Cytosolic sulfotransferase 12 (SOT12), Arabidopsis thaliana

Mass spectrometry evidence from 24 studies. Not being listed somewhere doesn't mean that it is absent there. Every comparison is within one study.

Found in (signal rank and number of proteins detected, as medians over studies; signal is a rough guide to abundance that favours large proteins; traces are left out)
  leaf epidermis (Arabidopsis thaliana with Fusarium graminearum)  #1600 of 3600 (1 study)
  leaf  #1700 of 3700 (1 study)
  leaf epidermis  #1800 of 3700 (1 study)
  root  #2400 of 6200 (4 studies, 1800 to 2700)
  seedling  #2200 of 5000 (9 studies, middle half 2000 to 2500)
  seedling (Arabidopsis thaliana with Actinacidiphila bryophytorum)  #1600 of 2400 (1 study)
  shoot  #2400 of 4800 (2 studies, 1900 to 2900)
  whole plant  #2700 of 4600 (5 studies, 890 to 4100)
  seed  #3800 of 7800 (1 study)

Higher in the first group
  ciaf1-1 mutant vs wild type Col-0, in leaves of mature rosette of Arabidopsis thaliana: 1.6-fold (n=2)
  proUBQ10::sfGFP-MfnG (OMY-producing) vs wild type, in roots of 14-day-old Arabidopsis thaliana seedlings grown on MS Gelzan plates: 2.4-fold (n=3)
  gun1-101 clpc1 double mutant (20 days) vs wild type (11 days), in seedlings of Arabidopsis thaliana Col-0: 4.4-fold (n=3)
  150 mM NaCl for 2 days vs untreated, in Col-0, in seedlings of Arabidopsis thaliana Col-0: 11-fold (n=3)
  nitrogen starvation vs control with nitrogen, in Arabidopsis thaliana Col-0 plants: 1.9-fold (n=4)
  carbon starvation vs control with carbon, in atg5 knockout, in Arabidopsis thaliana plants: 2.6-fold (n=4)
  nitrogen starvation vs control with nitrogen, in atg5 knockout, in Arabidopsis thaliana plants: 2.7-fold (n=4)
  carbon starvation vs control with carbon, in atg7 knockout, in Arabidopsis thaliana plants: 2.7-fold (n=4); this study has 3 more such comparisons